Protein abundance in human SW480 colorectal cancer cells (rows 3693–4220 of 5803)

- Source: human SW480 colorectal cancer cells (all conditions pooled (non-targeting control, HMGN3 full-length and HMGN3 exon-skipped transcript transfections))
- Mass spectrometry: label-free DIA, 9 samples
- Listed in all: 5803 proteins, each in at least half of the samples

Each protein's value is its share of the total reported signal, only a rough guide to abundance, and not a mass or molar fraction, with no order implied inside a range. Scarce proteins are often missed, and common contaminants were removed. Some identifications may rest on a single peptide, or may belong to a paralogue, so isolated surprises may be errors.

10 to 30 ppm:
ATP-binding cassette sub-family C member 4 (ABCC4); ATP-binding cassette sub-family F member 3 (ABCF3); Abl interactor 2 (ABI2); Acyl-CoA dehydrogenase family member 10 (ACAD10); Long-chain-fatty-acid--CoA ligase 5 (ACSL5); Beta-actin-like protein 2 (ACTBL2); 2-aminoethanethiol dioxygenase (ADO); Adenylosuccinate synthetase isozyme 2 (ADSS2); Glycogen debranching enzyme (AGL); Adenylate kinase isoenzyme 6 (AK6); A-kinase anchor protein 9 (AKAP9); Aldo-keto reductase family 1 member B1 (AKR1B1); Alpha-1,2-mannosyltransferase ALG9 (ALG9); Angiomotin-like protein 1 (AMOTL1); Anaphase-promoting complex subunit 16 (ANAPC16); Anaphase-promoting complex subunit 2 (ANAPC2); Ankyrin-3 (ANK3); Rabankyrin-5 (ANKFY1); Ankyrin repeat and KH domain-containing protein 1 (ANKHD1); tRNA endonuclease ANKZF1 (ANKZF1); Annexin A1 (ANXA1); DNA dC->dU-editing enzyme APOBEC-3C (APOBEC3C); Arfaptin-2 (ARFIP2); ADP-ribosylation factor-like protein 2 (ARL2).
ADP-ribosylation factor-like protein 3 (ARL3); Armadillo repeat-containing protein 8 (ARMC8); Arpin (ARPIN); cAMP-regulated phosphoprotein 19 (ARPP19); Histone chaperone ASF1A (ASF1A); Argininosuccinate lyase (ASL); Activating transcription factor 7-interacting protein 1 (ATF7IP); Phospholipid-transporting ATPase IF (ATP11B); Sodium/potassium-transporting ATPase subunit alpha-3 (ATP1A3); Plasma membrane calcium-transporting ATPase 4 (ATP2B4); ATP synthase F(0) complex subunit f, mitochondrial (ATP5MF); Galactosylgalactosylxylosylprotein 3-beta-glucuronosyltransferase 3 (B3GAT3); Beta-secretase 2 (BACE2); BAG family molecular chaperone regulator 3 (BAG3); BRCA1-associated RING domain protein 1 (BARD1); Bromodomain adjacent to zinc finger domain protein 1A (BAZ1A); HMG box transcription factor BBX (BBX); Breast cancer anti-estrogen resistance protein 1 (BCAR1); B-cell CLL/lymphoma 7 protein family member C (BCL7C); BCL-6 corepressor-like protein 1 (BCORL1); BCL2/adenovirus E1B 19 kDa protein-interacting protein 3-like (BNIP3L); Biorientation of chromosomes in cell division protein 1-like 1 (BOD1L1); BLOC-1-related complex subunit 5 (BORCS5); Integrator complex assembly factor BRAT1 (BRAT1).
Bromodomain-containing protein 8 (BRD8); Transcription factor IIIB 90 kDa subunit (BRF1); BSD domain-containing protein 1 (BSDC1); Protein C10 (C12orf57); UPF0688 protein C1orf174 (C1orf174); Guided entry of tail-anchored proteins factor CAMLG (CAMLG); Caspase-8 (CASP8); Zinc finger protein castor homolog 1 (CASZ1); Coiled-coil domain-containing protein 43 (CCDC43); Coiled-coil domain-containing protein 71L (CCDC71L); Cyclin-A2 (CCNA2); Cyclin-H (CCNH); CCSMST1; Cell division control protein 45 homolog (CDC45); Mitochondrial tRNA methylthiotransferase CDK5RAP1 (CDK5RAP1); Cyclin-dependent kinase inhibitor 1C (CDKN1C); Centrosomal AT-AC splicing factor (CENATAC); Histone H3-like centromeric protein A (CENPA); Centrosomal protein of 170 kDa (CEP170); Centrosomal protein 20 (CEP20); Ceramide synthase 6 (CERS6); Cilia- and flagella-associated protein 45 (CFAP45); Chromodomain-helicase-DNA-binding protein 1 (CHD1); Chromodomain-helicase-DNA-binding protein 1-like (CHD1L).
Chromodomain-helicase-DNA-binding protein 2 (CHD2); Charged multivesicular body protein 4a (CHMP4A); Charged multivesicular body protein 5 (CHMP5); Calcium and integrin-binding protein 1 (CIB1); Protein capicua homolog (CIC); Cip1-interacting zinc finger protein (CIZ1); Cyclin-dependent kinases regulatory subunit 1 (CKS1B); Cyclin-dependent kinases regulatory subunit 2 (CKS2); Dual specificity protein kinase CLK3 (CLK3); Methylosome subunit pICln (CLNS1A); Lipid scramblase CLPTM1L (CLPTM1L); COX assembly mitochondrial protein homolog (CMC1); Protein cordon-bleu (COBL); Conserved oligomeric Golgi complex subunit 2 (COG2); Conserved oligomeric Golgi complex subunit 6 (COG6); Coilin (COIL); Collagen alpha-1(XVIII) chain (COL18A1); Atypical kinase COQ8A, mitochondrial (COQ8A); Coronin-1A (CORO1A); Coronin-7 (CORO7); Cleavage and polyadenylation specificity factor subunit 4 (CPSF4); Beta/gamma crystallin domain-containing protein 2 (CRYBG2); Tyrosine-protein kinase CSK (CSK); CTD small phosphatase-like protein 2 (CTDSPL2).
CUE domain-containing protein 1 (CUEDC1); Cullin-2 (CUL2); CWF19-like protein 2 (CWF19L2); Cytochrome b-245 chaperone 1 (CYBC1); Cysteine-rich and transmembrane domain-containing protein 1 (CYSTM1); Cytohesin-3 (CYTH3); Death-associated protein kinase 1 (DAPK1); Death-associated protein kinase 3 (DAPK3); DET1- and DDB1-associated protein 1 (DDA1); Protein DDI1 homolog 2 (DDI2); 2-oxoadipate dehydrogenase complex component E1 (DHTKD1); ATP-dependent RNA helicase DHX29 (DHX29); ATP-dependent DNA/RNA helicase DHX36 (DHX36); Probable ATP-dependent RNA helicase DHX40 (DHX40); Disks large homolog 3 (DLG3); Dematin (DMTN); Dynein axonemal assembly factor 10 (DNAAF10); DnaJ homolog subfamily B member 14 (DNAJB14); DnaJ homolog subfamily C member 1 (DNAJC1); Dipeptidyl peptidase 9 (DPP9); Sister chromatid cohesion protein DCC1 (DSCC1); Kinetochore-associated protein DSN1 homolog (DSN1); E2F-associated phosphoprotein (EAPP); Enhancer of mRNA-decapping protein 3 (EDC3).
Endonuclease/exonuclease/phosphatase family domain-containing protein 1 (EEPD1); Translation initiation factor eIF2B subunit gamma (EIF2B3); Eukaryotic translation initiation factor 4E-binding protein 1 (EIF4EBP1); Elongator complex protein 4 (ELP4); ER membrane protein complex subunit 8 (EMC8); ER membrane protein complex subunit 9 (EMC9); Echinoderm microtubule-associated protein-like 2 (EML2); Protein enabled homolog (ENAH); Alpha-endosulfine (ENSA); Band 4.1-like protein 5 (EPB41L5); Ephrin type-A receptor 4 (EPHA4); Ephrin type-B receptor 4 (EPHB4); Epidermal growth factor receptor kinase substrate 8-like protein 3 (EPS8L3); ELKS/Rab6-interacting/CAST family member 1 (ERC1); DNA excision repair protein ERCC-1 (ERCC1); General transcription and DNA repair factor IIH helicase subunit XPD (ERCC2); DNA excision repair protein ERCC-5 (ERCC5); Endoplasmic reticulum-Golgi intermediate compartment protein 3 (ERGIC3); Endoplasmic reticulum lectin 1 (ERLEC1); Protein eva-1 homolog A (EVA1A); Exocyst complex component 1 (EXOC1); Exocyst complex component 3 (EXOC3); Exocyst complex component 7 (EXOC7); Exocyst complex component 8 (EXOC8).
Exophilin-5 (EXPH5); Histone-lysine N-methyltransferase EZH2 (EZH2); Protein FAM114A2 (FAM114A2); Glycosaminoglycan xylosylkinase (FAM20B); Protein FAM76B (FAM76B); Protein FAM98A (FAM98A); Fanconi anemia group D2 protein (FANCD2); Protocadherin Fat 1 (FAT1); IgG receptor FcRn large subunit p51 (FCGRT); FYVE, RhoGEF and PH domain-containing protein 4 (FGD4); Fos-related antigen 1 (FOSL1); Gamma-aminobutyric acid receptor-associated protein-like 2 (GABARAPL2); N-acetylgalactosamine kinase (GALK2); GATA zinc finger domain-containing protein 1 (GATAD1); Glutamine amidotransferase-like class 1 domain-containing protein 1 (GATD1); Cytosolic beta-glucosidase (GBA3); GRIP and coiled-coil domain-containing protein 2 (GCC2); Gem-associated protein 6 (GEMIN6); Guided entry of tail-anchored proteins factor 1 (GET1); DNA replication complex GINS protein PSF3 (GINS3); ARF GTPase-activating protein GIT1 (GIT1); Glutaredoxin-related protein 5, mitochondrial (GLRX5); Glucocorticoid modulatory element-binding protein 2 (GMEB2); Glia maturation factor beta (GMFB).
Geminin (GMNN); Guanine nucleotide-binding protein G(i) subunit alpha-1 (GNAI1); Guanine nucleotide-binding protein G(I)/G(S)/G(O) subunit gamma-4 (GNG4); Golgin subfamily A member 3 (GOLGA3); Golgi-associated PDZ and coiled-coil motif-containing protein (GOPC); Golgi SNAP receptor complex member 1 (GOSR1); G patch domain-containing protein 4 (GPATCH4); G patch domain-containing protein 8 (GPATCH8); G protein pathway suppressor 2 (GPS2); Alanine aminotransferase 2 (GPT2); GrpE protein homolog 2, mitochondrial (GRPEL2); General transcription factor IIH subunit 4 (GTF2H4); 5-taurinomethyluridine-[tRNA] synthase subunit GTPB3, mitochondrial (GTPBP3); Translation factor GUF1, mitochondrial (GUF1); Glycogen [starch] synthase, muscle (GYS1); Histone deacetylase 3 (HDAC3); Hepatoma-derived growth factor-related protein 3 (HDGFL3); 3'-5' exoribonuclease HELZ2 (HELZ2); E3 ubiquitin-protein ligase HERC2 (HERC2); HIG1 domain family member 2A, mitochondrial (HIGD2A); High mobility group nucleosome-binding domain-containing protein 3 (HMGN3); Protein Hook homolog 1 (HOOK1); Protein Hook homolog 3 (HOOK3); Homeobox protein Hox-B7 (HOXB7).
Histone PARylation factor 1 (HPF1); GTPase HRas (HRAS); HCLS1-binding protein 3 (HS1BP3); Heat shock factor protein 1 (HSF1); Heat shock protein HSP 90-alpha A2 (HSP90AA2P); Isopentenyl-diphosphate Delta-isomerase 1 (IDI1); Immediate early response 3-interacting protein 1 (IER3IP1); SOSS complex subunit C (INIP); Chromatin-remodeling ATPase INO80 (INO80); Inositol polyphosphate 5-phosphatase K (INPP5K); Iron-sulfur cluster assembly 1 homolog, mitochondrial (ISCA1); Integral membrane protein 2B (ITM2B); Inositol-tetrakisphosphate 1-kinase (ITPK1); E3 ubiquitin-protein ligase Jade-2 (JADE2); Protein Jade-3 (JADE3); E3 ubiquitin-protein ligase KCMF1 (KCMF1); Lysine-specific demethylase 5C (KDM5C); Sickle tail protein homolog (KIAA1217); Uncharacterized protein KIAA1671 (KIAA1671); Uncharacterized protein KIAA2013 (KIAA2013); Kinesin-like protein KIF11 (KIF11); KIF-binding protein (KIFBP); Krueppel-like factor 16 (KLF16); Lysine-rich nucleolar protein 1 (KNOP1).
Kynurenine--oxoglutarate transaminase 3 (KYAT3); Ragulator complex protein LAMTOR5 (LAMTOR5); La-related protein 4B (LARP4B); Leucine carboxyl methyltransferase 1 (LCMT1); LETM1 domain-containing protein 1 (LETMD1); Lipopolysaccharide-induced tumor necrosis factor-alpha factor (LITAF); Lysophospholipid acyltransferase LPCAT4 (LPCAT4); Prolow-density lipoprotein receptor-related protein 1 (LRP1); Low-density lipoprotein receptor-related protein 10 (LRP10); Leucine-rich repeat-containing protein 20 (LRRC20); Leucine-rich repeat-containing protein 40 (LRRC40); Leucine-rich repeat flightless-interacting protein 2 (LRRFIP2); Acyl-protein thioesterase 2 (LYPLA2); Leucine zipper transcription factor-like protein 1 (LZTFL1); Mannosyl-oligosaccharide 1,2-alpha-mannosidase IB (MAN1A2); Endoplasmic reticulum mannosyl-oligosaccharide 1,2-alpha-mannosidase (MAN1B1); Alpha-mannosidase 2 (MAN2A1); Alpha-mannosidase 2x (MAN2A2); Beta-mannosidase (MANBA); Microtubule-associated protein 1S (MAP1S); Dual specificity mitogen-activated protein kinase kinase 1 (MAP2K1); Mitogen-activated protein kinase 3 (MAPK3); Methionine--tRNA ligase, mitochondrial (MARS2); Calcium uniporter protein, mitochondrial (MCU).
Mediator of RNA polymerase II transcription subunit 12 (MED12); Mediator of RNA polymerase II transcription subunit 8 (MED8); Myocyte-specific enhancer factor 2D (MEF2D); Protein MEMO1 (MEMO1); N(6)-adenosine-methyltransferase non-catalytic subunit METTL14 (METTL14); Mitofusin-1 (MFN1); Alpha-1,3-mannosyl-glycoprotein 2-beta-N-acetylglucosaminyltransferase (MGAT1); Beta-1,4-mannosyl-glycoprotein 4-beta-N-acetylglucosaminyltransferase (MGAT3); Alpha-1,3-mannosyl-glycoprotein 4-beta-N-acetylglucosaminyltransferase B (MGAT4B); MHC class I polypeptide-related sequence B (MICB); Corrinoid adenosyltransferase MMAB (MMAB); Protein MMP24OS (MMP24OS); Multiple myeloma tumor-associated protein 2 (MMTAG2); Mortality factor 4-like protein 1 (MORF4L1); Mitochondrial pyruvate carrier 2 (MPC2); C-type mannose receptor 2 (MRC2); rRNA methyltransferase 1, mitochondrial (MRM1); Large ribosomal subunit protein bL20m (MRPL20); Male-specific lethal 1 homolog (MSL1); Mitochondrial fission regulator 1-like (MTFR1L); Mitochondrial ribosome-associated GTPase 1 (MTG1); 5-formyltetrahydrofolate cyclo-ligase (MTHFS); Myeloid-associated differentiation marker (MYADM); Myosin-10 (MYH10).
Unconventional myosin-IXb (MYO9B); N-alpha-acetyltransferase 10 (NAA10); N-alpha-acetyltransferase 25, NatB auxiliary subunit (NAA25); N-alpha-acetyltransferase 35, NatC auxiliary subunit (NAA35); Nucleus accumbens-associated protein 1 (NACC1); Condensin-2 complex subunit H2 (NCAPH2); SH2/SH3 adapter protein NCK1 (NCK1); Nuclear receptor coactivator 6 (NCOA6); Nuclear receptor corepressor 2 (NCOR2); Nucleolus and neural progenitor protein (NEPRO); Transcription factor NF-E2 45 kDa subunit (NFE2); Nuclear factor related to kappa-B-binding protein (NFRKB); NHL repeat-containing protein 2 (NHLRC2); NHL repeat-containing protein 3 (NHLRC3); NIF3-like protein 1 (NIF3L1); Omega-amidase NIT2 (NIT2); NF-kappa-B-activating protein (NKAP); Nucleoside diphosphate kinase homolog 7 (NME7); BOS complex subunit NOMO1 (NOMO1); Nucleolar protein 9 (NOP9); GTPase NRas (NRAS); Nardilysin (NRDC); Neuropilin-2 (NRP2); Kinetochore-associated protein NSL1 homolog (NSL1).
Nuclear speckle splicing regulatory protein 1 (NSRP1); 5'(3')-deoxyribonucleotidase, cytosolic type (NT5C); 5'-nucleotidase domain-containing protein 3 (NT5DC3); Tudor-interacting repair regulator protein (NUDT16L1); Origin recognition complex subunit 1 (ORC1); Deubiquitinase OTUD6B (OTUD6B); Esterase OVCA2 (OVCA2); P2X purinoceptor 4 (P2RX4); Endoplasmic reticulum protein SC65 (P3H4); Transmembrane prolyl 4-hydroxylase (P4HTM); Phosphofurin acidic cluster sorting protein 1 (PACS1); Protein-arginine deiminase type-1 (PADI1); Polyadenylate-binding protein-interacting protein 1 (PAIP1); Serine/threonine-protein kinase PAK 1 (PAK1); Paladin (PALD1); Paralemmin-1 (PALM); Protein mono-ADP-ribosyltransferase PARP4 (PARP4); Protein PBDC1 (PBDC1); Lymphokine-activated killer T-cell-originated protein kinase (PBK); Poly(rC)-binding protein 3 (PCBP3); Polycomb group RING finger protein 6 (PCGF6); PCI domain-containing protein 2 (PCID2); mRNA (2'-O-methyladenosine-N(6)-)-methyltransferase (PCIF1); PDZ domain-containing protein 11 (PDZD11).
6-phosphofructo-2-kinase/fructose-2,6-bisphosphatase 2 (PFKFB2); Polyhomeotic-like protein 3 (PHC3); PHD finger protein 23 (PHF23); Pleckstrin homology-like domain family A member 1 (PHLDA1); GPI-anchor transamidase (PIGK); Phosphatidylinositol 3-kinase catalytic subunit type 3 (PIK3C3); Phosphatidylinositol 5-phosphate 4-kinase type-2 alpha (PIP4K2A); Type 1 phosphatidylinositol 4,5-bisphosphate 4-phosphatase (PIP4P1); Pirin (PIR); Phosphatidylinositol transfer protein alpha isoform (PITPNA); Serine/threonine-protein kinase N2 (PKN2); Plakophilin-4 (PKP4); Urokinase plasminogen activator surface receptor (PLAUR); Pleckstrin homology domain-containing family F member 2 (PLEKHF2); Pleckstrin homology domain-containing family G member 3 (PLEKHG3); Phosphomevalonate kinase (PMVK); Probable thioesterase PNKD (PNKD); Pyridoxine-5'-phosphate oxidase (PNPO); DNA polymerase delta subunit 4 (POLD4); DNA polymerase epsilon catalytic subunit A (POLE); DNA polymerase epsilon subunit 4 (POLE4); DNA polymerase subunit gamma-1 (POLG); Protein O-linked-mannose beta-1,4-N-acetylglucosaminyltransferase 2 (POMGNT2); POU domain, class 2, transcription factor 1 (POU2F1).
Liprin-alpha-1 (PPFIA1); Peptidyl-prolyl cis-trans isomerase C (PPIC); RING-type E3 ubiquitin-protein ligase PPIL2 (PPIL2); Protein phosphatase 1H (PPM1H); Neurabin-1 (PPP1R9A); Serine/threonine-protein phosphatase 2A catalytic subunit alpha isoform (PPP2CA); Serine/threonine-protein phosphatase 2A 56 kDa regulatory subunit delta isoform (PPP2R5D); Serine/threonine-protein phosphatase 5 (PPP5C); Serine/threonine-protein phosphatase 6 catalytic subunit (PPP6C); Palmitoyl-protein thioesterase 1 (PPT1); Protein kinase C alpha type (PRKCA); Mitochondrial ribonuclease P catalytic subunit (PRORP); Proline and serine-rich protein 2 (PROSER2); Ribose-phosphate pyrophosphokinase 2 (PRPS2); Protein PRRC2B (PRRC2B); Peroxiredoxin-like 2A (PRXL2A); N-acetyltaurine hydrolase (PTER); Prostaglandin reductase 1 (PTGR1); Tyrosine-protein phosphatase non-receptor type 6 (PTPN6); Pumilio homolog 2 (PUM2); Paxillin (PXN); Sulfhydryl oxidase 1 (QSOX1); Sulfhydryl oxidase 2 (QSOX2); Ras-related protein Rab-12 (RAB12).
Ras-related protein Rab-27A (RAB27A); Rab3 GTPase-activating protein non-catalytic subunit (RAB3GAP2); Ras-related protein Rab-42 (RAB42); Rab9 effector protein with kelch motifs (RABEPK); E3 ubiquitin-protein ligase RAD18 (RAD18); Retinoic acid-induced protein 1 (RAI1); RNA guanine-N7 methyltransferase activating subunit (RAMAC); Rap1 GTPase-GDP dissociation stimulator 1 (RAP1GDS1); Ras-related protein Rap-2b (RAP2B); Ras-related protein Rap-2c (RAP2C); Putative RNA-binding protein 15B (RBM15B); RNA-binding protein 6 (RBM6); RNA-binding protein 7 (RBM7); Receptor expression-enhancing protein 4 (REEP4); DNA-binding protein REPIN1 (REPIN1); Rho-related GTP-binding protein RhoF (RHOF); 2-iminobutanoate/2-iminopropanoate deaminase (RIDA); E3 ubiquitin-protein ligase RNF113A (RNF113A); RING finger protein 214 (RNF214); Reactive oxygen species modulator 1 (ROMO1); Protein XRP2 (RP2); Ribonuclease P protein subunit p25 (RPP25); Regulation of nuclear pre-mRNA domain-containing protein 2 (RPRD2); Ribosomal protein S6 kinase alpha-1 (RPS6KA1).
Mitochondrial mRNA pseudouridine synthase RPUSD3 (RPUSD3); Ras-responsive element-binding protein 1 (RREB1); Radical S-adenosyl methionine domain-containing protein 1, mitochondrial (RSAD1); Runt-related transcription factor 2 (RUNX2); Stearoyl-CoA desaturase 5 (SCD5); SCY1-like protein 2 (SCYL2); Succinate dehydrogenase assembly factor 3, mitochondrial (SDHAF3); SEC23-interacting protein (SEC23IP); Protein transport protein Sec24B (SEC24B); Protein transport protein Sec24D (SEC24D); Selenoprotein K (SELENOK); Selenoprotein S (SELENOS); Selenide, water dikinase 2 (SEPHS2); Serine incorporator 1 (SERINC1); Serpin B9 (SERPINB9); Histone-lysine N-methyltransferase SETD7 (SETD7); Splicing factor, suppressor of white-apricot homolog (SFSWAP); Sideroflexin-4 (SFXN4); Endophilin-B1 (SH3GLB1); SHC-transforming protein 1 (SHC1); SHC SH2 domain-binding protein 1 (SHCBP1); Sonic hedgehog protein (SHH); Protein Shroom2 (SHROOM2); Tyrosine-protein phosphatase non-receptor type substrate 1 (SIRPA).
NAD-dependent protein deacylase sirtuin-5, mitochondrial (SIRT5); SKIV2L; Reduced folate transporter (SLC19A1); Mitochondrial outer membrane protein SLC25A46 (SLC25A46); Long-chain fatty acid transport protein 1 (SLC27A1); Long-chain fatty acid transport protein 3 (SLC27A3); Sodium-coupled neutral amino acid symporter 1 (SLC38A1); Sodium-coupled neutral amino acid symporter 2 (SLC38A2); Sodium-coupled neutral amino acid transporter 5 (SLC38A5); Zinc transporter ZIP1 (SLC39A1); Metal cation symporter ZIP14 (SLC39A14); Choline transporter-like protein 2 (SLC44A2); Sodium bicarbonate cotransporter 3 (SLC4A7); Pre-mRNA-splicing factor SLU7 (SLU7); SWI/SNF-related matrix-associated actin-dependent regulator of chromatin subfamily D member 1 (SMARCD1); Acid sphingomyelinase-like phosphodiesterase 3b (SMPDL3B); SNARE-associated protein Snapin (SNAPIN); Vacuolar-sorting protein SNF8 (SNF8); Smad nuclear-interacting protein 1 (SNIP1); Small nuclear ribonucleoprotein E (SNRPE); Sorting nexin-30 (SNX30); Ankyrin repeat domain-containing protein SOWAHC (SOWAHC); Spermatogenesis-associated serine-rich protein 2 (SPATS2); Kinetochore protein Spc24 (SPC24).
Maspardin (SPG21); Spectrin beta chain, non-erythrocytic 2 (SPTBN2); Steroid receptor RNA activator 1 (SRA1); S1 RNA-binding domain-containing protein 1 (SRBD1); SRSF protein kinase 1 (SRPK1); StAR-related lipid transfer protein 7, mitochondrial (STARD7); Double-stranded RNA-binding protein Staufen homolog 2 (STAU2); Starch-binding domain-containing protein 1 (STBD1); Serine/threonine-protein kinase 4 (STK4); Syntaxin-16 (STX16); Supervillin (SVIL); Pre-mRNA-splicing factor SYF2 (SYF2); Synaptogyrin-1 (SYNGR1); Synaptotagmin-like protein 1 (SYTL1); Transcriptional adapter 3 (TADA3); TAF6-like RNA polymerase II p300/CBP-associated factor-associated factor 65 kDa subunit 6L (TAF6L); Deoxyribonuclease TATDN1 (TATDN1); TBC1 domain family member 10A (TBC1D10A); TBC1 domain family member 15 (TBC1D15); Tubulin-specific chaperone D (TBCD); Telomere length regulation protein TEL2 homolog (TELO2); Calcineurin B homologous protein 3 (TESC); Transcription factor E3 (TFE3); Transforming growth factor-beta-induced protein ig-h3 (TGFBI).
THUMP domain-containing protein 1 (THUMPD1); Metalloproteinase inhibitor 1 (TIMP1); TIMELESS-interacting protein (TIPIN); Thymidine kinase, cytosolic (TK1); Transketolase-like protein 1 (TKTL1); Serine/threonine-protein kinase tousled-like 2 (TLK2); Transmembrane emp24 domain-containing protein 1 (TMED1); Transmembrane protein 115 (TMEM115); Transmembrane protein 120A (TMEM120A); Trimeric intracellular cation channel type B (TMEM38B); TOM1-like protein 1 (TOM1L1); Tonsoku-like protein (TONSL); Torsin-3A (TOR3A); Quinone oxidoreductase PIG3 (TP53I3); TPR and ankyrin repeat-containing protein 1 (TRANK1); Tripartite motif-containing protein 2 (TRIM2); Transcription intermediary factor 1-alpha (TRIM24); Tripartite motif-containing protein 60 (TRIM60); Cdc42-interacting protein 4 (TRIP10); tRNA-splicing endonuclease subunit Sen54 (TSEN54); Tetratricopeptide repeat protein 14 (TTC14); TELO2-interacting protein 1 homolog (TTI1); Gamma-taxilin (TXLNG); Ubiquitin-conjugating enzyme E2 H (UBE2H).
Ubiquitin-conjugating enzyme E2 J1 (UBE2J1); Ubiquitin-conjugating enzyme E2 T (UBE2T); Ubiquilin-2 (UBQLN2); E3 ubiquitin-protein ligase UHRF2 (UHRF2); Protein unc-119 homolog B (UNC119B); Protein unc-13 homolog D (UNC13D); Protein unc-93 homolog B1 (UNC93B1); Regulator of nonsense transcripts 3B (UPF3B); Uridine phosphorylase 1 (UPP1); Uroporphyrinogen decarboxylase (UROD); Ubiquitin carboxyl-terminal hydrolase 19 (USP19); Ubiquitin carboxyl-terminal hydrolase 28 (USP28); Ubiquitin carboxyl-terminal hydrolase 34 (USP34); U3 small nucleolar RNA-associated protein 6 homolog (UTP6); Vesicle-associated membrane protein 7 (VAMP7); Valine--tRNA ligase, mitochondrial (VARS2); Deubiquitinating protein VCPIP1 (VCPIP1); Intermembrane lipid transfer protein VPS13C (VPS13C); Vacuolar protein-sorting-associated protein 36 (VPS36); Vacuolar protein sorting-associated protein 4B (VPS4B); Vacuolar protein sorting-associated protein 51 homolog (VPS51); Vacuolar protein sorting-associated protein 53 homolog (VPS53); Vacuolar protein sorting-associated protein 8 homolog (VPS8); Vacuolar protein sorting-associated protein VTA1 homolog (VTA1).
von Willebrand factor A domain-containing protein 2 (VWA2); Tryptophan--tRNA ligase, mitochondrial (WARS2); Actin nucleation-promoting factor WASL (WASL); WW domain-binding protein 4 (WBP4); WD repeat-containing protein 44 (WDR44); WAS/WASL-interacting protein family member 2 (WIPF2); Telomerase Cajal body protein 1 (WRAP53); Exportin-T (XPOT); DNA repair protein XRCC4 (XRCC4); Y-box-binding protein 2 (YBX2); YEATS domain-containing protein 4 (YEATS4); Protein YIPF5 (YIPF5); Threonylcarbamoyl-AMP synthase (YRDC); YTH domain-containing family protein 1 (YTHDF1); Transcriptional regulator Kaiso (ZBTB33); Zinc finger and BTB domain-containing protein 7A (ZBTB7A); Zinc fingers and homeoboxes protein 2 (ZHX2); Zinc finger MYM-type protein 4 (ZMYM4); Zinc finger protein 132 (ZNF132); Zinc finger protein 346 (ZNF346); ZNF365; Zinc finger protein 593 (ZNF593); Zinc finger protein 608 (ZNF608); Outer kinetochore KNL1 complex subunit ZWINT (ZWINT).